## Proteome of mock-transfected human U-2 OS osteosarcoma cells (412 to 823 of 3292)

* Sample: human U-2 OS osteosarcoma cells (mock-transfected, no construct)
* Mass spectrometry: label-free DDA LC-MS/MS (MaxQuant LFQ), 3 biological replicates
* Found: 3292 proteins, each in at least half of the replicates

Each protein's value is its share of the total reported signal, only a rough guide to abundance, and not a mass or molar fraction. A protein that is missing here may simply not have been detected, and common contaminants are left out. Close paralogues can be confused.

412. AIFM2 — 480 ppm
413. PSMB5 — 480 ppm
414. ACAT2 — 480 ppm
415. RPLP1 — 480 ppm
416. PSMD13 — 480 ppm
417. RAB5C — 480 ppm
418. FLNB — 480 ppm
419. PARP1 — 480 ppm
420. DDX6 — 470 ppm
421. GNB1 — 470 ppm
422. RAP1B/RAP1BL — 470 ppm
423. CAPN2 — 470 ppm
424. RPL36 — 470 ppm
425. NQO1 — 470 ppm
426. HNRNPA0 — 470 ppm
427. CSNK2A1/CSNK2A3 — 460 ppm
428. RAB11B — 460 ppm
429. EIF3A — 460 ppm
430. PRDX4 — 460 ppm
431. LAMP1 — 460 ppm
432. RPS11 — 460 ppm
433. XPO1 — 460 ppm
434. SPTBN1 — 460 ppm
435. EIF3G — 460 ppm
436. UBE2D3 — 450 ppm
437. HMGB2 — 450 ppm
438. CSNK2B — 450 ppm
439. SARS1 — 450 ppm
440. ESD — 450 ppm
441. DNAJA2 — 450 ppm
442. KIFC1 — 450 ppm
443. DNAJC9 — 450 ppm
444. TXNRD1 — 450 ppm
445. PSMB4 — 450 ppm
446. RPS23 — 450 ppm
447. RNH1 — 450 ppm
448. POLD1 — 450 ppm
449. DDX1 — 450 ppm
450. SOD2 — 450 ppm
451. SEPTIN11 — 440 ppm
452. EIF3C/EIF3CL — 440 ppm
453. PLOD2 — 440 ppm
454. RPL13 — 440 ppm
455. MTHFD1 — 440 ppm
456. RPS6 — 440 ppm
457. CIP2A — 440 ppm
458. COX4I1 — 440 ppm
459. TYMS — 440 ppm
460. RBP1 — 440 ppm
461. BTF3 — 440 ppm
462. PSMC6 — 440 ppm
463. RPS16 — 440 ppm
464. EIF1/EIF1B — 440 ppm
465. SYNE1 — 430 ppm, detected in 2 of 3
466. LASP1 — 430 ppm
467. AARS1 — 430 ppm
468. FUS — 430 ppm
469. UBE2V2 — 430 ppm
470. CAPN1 — 430 ppm
471. EIF4G1 — 430 ppm
472. SRSF7 — 420 ppm
473. TAGLN — 420 ppm
474. TARDBP — 420 ppm
475. LMAN1 — 420 ppm
476. CNN3 — 420 ppm
477. AK2 — 420 ppm
478. ERO1A — 420 ppm
479. MVP — 410 ppm
480. ERP29 — 410 ppm
481. DHX15 — 410 ppm
482. RCC2 — 410 ppm
483. PAFAH1B2 — 410 ppm
484. DDX21 — 410 ppm
485. RPS15 — 410 ppm
486. FKBP3 — 410 ppm
487. BLMH — 410 ppm
488. EIF3E — 410 ppm
489. ARPC4 — 410 ppm
490. WDR77 — 410 ppm
491. KPNA4 — 410 ppm
492. REXO2 — 410 ppm
493. NASP — 410 ppm
494. BLTP3A — 410 ppm, detected in 2 of 3
495. ATP1A1 — 410 ppm
496. XPC — 410 ppm
497. FLOT2 — 410 ppm
498. GFPT1 — 400 ppm
499. AKR1A1 — 400 ppm
500. PABPC4 — 400 ppm
501. BSG — 400 ppm
502. HYOU1 — 400 ppm
503. LMAN2 — 400 ppm
504. ACTR2 — 400 ppm
505. SF3B1 — 400 ppm
506. PPP1CB — 400 ppm
507. ASNS — 400 ppm
508. BCCIP — 400 ppm
509. KIF5B — 400 ppm
510. SH3BGRL3 — 390 ppm
511. PDXK — 390 ppm
512. MAPK1 — 390 ppm
513. SURF4 — 390 ppm
514. RPL35A — 390 ppm
515. GART — 390 ppm
516. COPS3 — 390 ppm
517. DDX3X/DDX3Y — 390 ppm
518. TXNL1 — 390 ppm
519. CUL3 — 390 ppm
520. AIMP1 — 390 ppm
521. VARS1 — 380 ppm
522. BCAP31 — 380 ppm
523. EIF4E — 380 ppm
524. SF3A3 — 380 ppm
525. ANXA7 — 380 ppm
526. RPL37A — 380 ppm
527. RTRAF — 380 ppm
528. RPS14 — 380 ppm
529. ATP5F1A — 380 ppm
530. FAM98B — 370 ppm
531. IARS1 — 370 ppm
532. NUMA1 — 370 ppm
533. BZW2 — 370 ppm
534. PLIN3 — 370 ppm
535. STMN1 — 370 ppm
536. PSMD6 — 370 ppm
537. PDIA4 — 370 ppm
538. MYH14 — 370 ppm
539. HK1 — 370 ppm
540. ESYT1 — 360 ppm
541. RPL27A — 360 ppm
542. BUB3 — 360 ppm
543. RPS6KA3 — 360 ppm, detected in 2 of 3
544. ATP5MF — 360 ppm
545. METAP1 — 360 ppm
546. PPL — 360 ppm, detected in 2 of 3
547. UBE2I — 360 ppm
548. YARS1 — 360 ppm
549. CAV1 — 360 ppm
550. SNRPG/SNRPGP15 — 360 ppm
551. GSTO1 — 360 ppm
552. GSPT1 — 360 ppm
553. KTN1 — 360 ppm
554. HSD17B10 — 360 ppm
555. TMX1 — 360 ppm
556. SLIRP — 350 ppm
557. CPNE3 — 350 ppm
558. TGM2 — 350 ppm
559. RALY — 350 ppm
560. RSL1D1 — 350 ppm
561. RPL11 — 350 ppm
562. ERP44 — 350 ppm
563. CYC1 — 350 ppm
564. CARHSP1 — 350 ppm
565. RPS19 — 340 ppm
566. COPA — 340 ppm
567. DYNLL1 — 340 ppm
568. ACADVL — 340 ppm
569. PSME1 — 340 ppm
570. ARPC2 — 340 ppm
571. CLTA — 340 ppm
572. HAT1 — 340 ppm
573. SF3B3 — 340 ppm
574. TFRC — 340 ppm
575. RNF213 — 340 ppm
576. HLA-A — 340 ppm
577. SCAMP1 — 340 ppm
578. PSMD11 — 340 ppm
579. RAB7A — 340 ppm
580. MYL12A/MYL12B — 330 ppm
581. RAF1 — 330 ppm
582. EIF3M — 330 ppm
583. TALDO1 — 330 ppm
584. HDAC2 — 330 ppm
585. ARPC5 — 330 ppm
586. ATP5F1B — 330 ppm
587. GFUS — 330 ppm
588. ACTR1A — 330 ppm
589. ACTL6A — 330 ppm
590. RPL28 — 330 ppm
591. NIPSNAP1 — 330 ppm
592. PSMD7 — 330 ppm
593. PAFAH1B3 — 330 ppm
594. RPL9 — 330 ppm
595. COL1A1 — 330 ppm
596. VPS16 — 330 ppm, detected in 2 of 3
597. APRT — 330 ppm
598. PPIL1 — 320 ppm
599. PSMD12 — 320 ppm
600. FUBP1 — 320 ppm
601. H1-10 — 320 ppm
602. TFG — 320 ppm
603. ARHGAP1 — 320 ppm
604. ARPC1B — 320 ppm
605. SSR1 — 320 ppm
606. MCM5 — 320 ppm
607. SLC7A5 — 310 ppm
608. TMED10 — 310 ppm
609. FIG4 — 310 ppm, detected in 2 of 3
610. CLNS1A — 310 ppm
611. ITGA3 — 310 ppm
612. SLC1A5 — 310 ppm
613. PRMT5 — 310 ppm
614. VAPA — 310 ppm
615. CTSD — 310 ppm
616. CKB — 300 ppm
617. SKP1 — 300 ppm
618. GLRX3 — 300 ppm
619. QARS1 — 300 ppm
620. SEPTIN10 — 300 ppm
621. ADSL — 300 ppm
622. RPL29 — 300 ppm
623. RBM8A — 300 ppm
624. ERH — 300 ppm
625. HNRNPH3 — 300 ppm
626. SNRNP70 — 300 ppm
627. COPB1 — 300 ppm
628. PPIF — 300 ppm
629. MESD — 300 ppm
630. DDX17 — 300 ppm
631. NARS1 — 300 ppm
632. NNMT — 300 ppm
633. VTA1 — 300 ppm
634. MT1X — 300 ppm
635. AP2M1 — 300 ppm
636. VBP1 — 300 ppm
637. KPNA2 — 290 ppm
638. CAD — 290 ppm
639. UBE2K — 290 ppm
640. PFDN6 — 290 ppm
641. TMED9 — 290 ppm
642. UBE2V1 — 290 ppm
643. TXNDC17 — 290 ppm
644. DSTN — 290 ppm
645. UQCRFS1/UQCRFS1P1 — 290 ppm
646. PTPN11 — 290 ppm
647. ACO2 — 290 ppm
648. DYNC1H1 — 290 ppm
649. RBM14 — 290 ppm
650. SEC61G — 290 ppm
651. AP2B1 — 290 ppm
652. IPO5 — 290 ppm
653. MCM3 — 290 ppm
654. RPL34 — 290 ppm
655. BZW1 — 290 ppm
656. NUTF2 — 280 ppm
657. HARS1 — 280 ppm
658. GLUD1 — 280 ppm
659. CDC37 — 280 ppm
660. RECQL — 280 ppm
661. TRIM28 — 280 ppm
662. EIF5B — 280 ppm
663. B2M — 280 ppm
664. MTCH2 — 280 ppm
665. ANXA11 — 280 ppm
666. NUDT5 — 280 ppm
667. PGRMC1 — 280 ppm
668. DNPEP — 280 ppm
669. TMED2 — 280 ppm
670. VAT1 — 280 ppm
671. MAT2A — 280 ppm
672. FERMT2 — 280 ppm
673. FXR1 — 280 ppm
674. GSR — 270 ppm
675. TBCD — 270 ppm
676. UGGT1 — 270 ppm
677. GDI1 — 270 ppm
678. ARPC3 — 270 ppm
679. EIF3K — 270 ppm
680. PFDN2 — 270 ppm
681. DYNC1I2 — 270 ppm
682. RRM1 — 270 ppm
683. CNP — 270 ppm
684. EIF4A3 — 270 ppm
685. GALNT2 — 270 ppm
686. CTSB — 270 ppm
687. CNDP2 — 270 ppm
688. NANS — 270 ppm
689. CD44 — 270 ppm
690. TIAL1 — 270 ppm
691. SNRPF — 270 ppm
692. RCC1 — 270 ppm
693. EDF1 — 270 ppm
694. SEPTIN9 — 270 ppm
695. COPB2 — 260 ppm
696. SMS — 260 ppm
697. IDH1 — 260 ppm
698. M6PR — 260 ppm
699. HMGB3 — 260 ppm
700. MLEC — 260 ppm
701. TRA2B — 260 ppm
702. RBMX — 260 ppm
703. FHL1 — 260 ppm
704. ABHD14B — 260 ppm
705. USP14 — 260 ppm
706. SART1 — 260 ppm, detected in 2 of 3
707. SCARB2 — 260 ppm
708. CSTB — 260 ppm
709. FHL2 — 260 ppm
710. MCM2 — 260 ppm
711. DDT/DDTL — 260 ppm
712. CRKL — 260 ppm
713. TMEM43 — 260 ppm
714. PEPD — 260 ppm
715. TBCB — 260 ppm
716. PABPN1 — 260 ppm
717. ME2 — 260 ppm
718. MSH2 — 260 ppm
719. HSP90AB2P — 260 ppm
720. BCAT1 — 260 ppm
721. LIG1 — 260 ppm
722. DBN1 — 260 ppm
723. UAP1 — 260 ppm
724. SEC61A1 — 260 ppm
725. PSMC1 — 260 ppm
726. CSDE1 — 250 ppm
727. WDR44 — 250 ppm, detected in 2 of 3
728. SNRNP200 — 250 ppm
729. RAB2A — 250 ppm
730. CTNNA1 — 250 ppm
731. PSAT1 — 250 ppm
732. CBR1 — 250 ppm
733. MAP1B — 250 ppm
734. PSMD3 — 250 ppm
735. HM13 — 250 ppm
736. CHD4 — 250 ppm
737. PNP — 250 ppm
738. GMFB — 250 ppm
739. RTN3 — 250 ppm
740. DNAJC8 — 250 ppm
741. LAP3 — 250 ppm
742. ATOX1 — 250 ppm
743. RPA1 — 250 ppm
744. OAT — 250 ppm
745. ACAA2 — 250 ppm
746. SMPD4 — 250 ppm
747. SF3B6 — 250 ppm
748. PLOD1 — 250 ppm
749. PSMC2 — 240 ppm
750. EBP — 240 ppm
751. LTA4H — 240 ppm
752. DERL1 — 240 ppm
753. SEPHS1 — 240 ppm
754. SNRNP40 — 240 ppm
755. ENO2 — 240 ppm
756. PPP1CC — 240 ppm
757. TOMM40 — 240 ppm
758. SNRPB2 — 240 ppm
759. CNBP — 240 ppm
760. MTAP — 240 ppm
761. CTPS1 — 240 ppm
762. MANF — 240 ppm
763. ELAVL1 — 240 ppm
764. SRP9 — 240 ppm
765. TPR — 240 ppm
766. GALE — 240 ppm
767. TWF2 — 240 ppm
768. SUPT16H — 230 ppm
769. TAF15 — 230 ppm
770. EIF2A — 230 ppm
771. DNAJB1 — 230 ppm
772. EIF4H — 230 ppm
773. TWF1 — 230 ppm
774. USP7 — 230 ppm
775. PPIL3 — 230 ppm
776. IMMT — 230 ppm
777. EPB41L2 — 230 ppm
778. EIF3H — 230 ppm
779. PRPF8 — 230 ppm
780. PSME2 — 230 ppm
781. ATP6V1A — 230 ppm
782. APEH — 230 ppm
783. SDF2L1 — 230 ppm
784. GEMIN5 — 230 ppm
785. CD59 — 230 ppm
786. SCRN1 — 230 ppm
787. RAD50 — 230 ppm
788. CROCC — 230 ppm, detected in 2 of 3
789. HLA-B — 230 ppm
790. FKBP10 — 230 ppm
791. WARS1 — 230 ppm
792. EIF5 — 230 ppm
793. SAR1A — 230 ppm
794. PBK — 230 ppm
795. COPG1 — 230 ppm
796. SSR4 — 230 ppm
797. ACO1 — 230 ppm
798. RBM25 — 230 ppm
799. MACROH2A1 — 220 ppm
800. PYCR1 — 220 ppm
801. DDX42 — 220 ppm
802. EFTUD2 — 220 ppm
803. VASP — 220 ppm
804. RBM39 — 220 ppm
805. UTP3 — 220 ppm, detected in 2 of 3
806. DLST — 220 ppm
807. LIMS1 — 220 ppm
808. GSS — 220 ppm
809. GCSH — 220 ppm
810. SF3B4 — 220 ppm
811. ABCE1 — 220 ppm
812. ACAT1 — 220 ppm
813. EIF2B5 — 220 ppm
814. DDX39A — 220 ppm
815. FBL — 220 ppm
816. RPS27 — 220 ppm
817. NMT1 — 220 ppm
818. NLN — 220 ppm
819. UROD — 220 ppm
820. RAD23B — 220 ppm
821. ETF1 — 220 ppm
822. TMED7 — 220 ppm
823. ABCA1 — 210 ppm, detected in 2 of 3